# PF3D7_0217100 ATP synthase subunit alpha, Plasmodium falciparum [O96252]

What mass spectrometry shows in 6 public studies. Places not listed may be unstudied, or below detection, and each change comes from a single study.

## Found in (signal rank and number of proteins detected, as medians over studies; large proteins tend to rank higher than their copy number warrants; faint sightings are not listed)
  gametocytes: #160 of 4300 (1 study)
  stage V gametocytes: #260 of 2300 (1 study)
  asexual blood stage (Plasmodium falciparum with Homo sapiens): #520 of 5900 (1 study)
  cultured cells: #540 of 3800 (2 studies, 180 to 900)
  cultured cells (Plasmodium falciparum with Homo sapiens): #620 of 2500 (1 study)

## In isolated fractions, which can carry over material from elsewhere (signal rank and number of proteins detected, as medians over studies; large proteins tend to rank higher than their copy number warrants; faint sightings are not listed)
  gametocytes, 35-45% sucrose fraction: #160 of 1700 (1 study)
  gametocytes, 45-60% sucrose fraction: #230 of 1700 (1 study)
  gametocytes, 25-35% sucrose fraction: #370 of 1600 (1 study)

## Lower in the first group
  Plasmodium falciparum gametocytes in cultured human red blood cells; GD1 knockout vs wild type, day 5: 1.7× (n=5)